**Chlamydomonas reinhardtii CHLRE_16g654500v5, Eukaryotic translation initiation factor 3 subunit F**

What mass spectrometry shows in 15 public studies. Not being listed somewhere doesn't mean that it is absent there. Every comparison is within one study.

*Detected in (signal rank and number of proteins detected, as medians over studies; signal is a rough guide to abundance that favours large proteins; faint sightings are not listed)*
• cultured cells — #610 of 2600 (13 studies, middle half 540 to 660)

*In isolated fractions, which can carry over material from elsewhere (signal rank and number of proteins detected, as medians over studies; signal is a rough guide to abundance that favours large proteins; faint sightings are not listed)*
• cultured cells, membranes — #460 of 1800 (1 study)
• cultured cells, thylakoids — #560 of 2200 (1 study)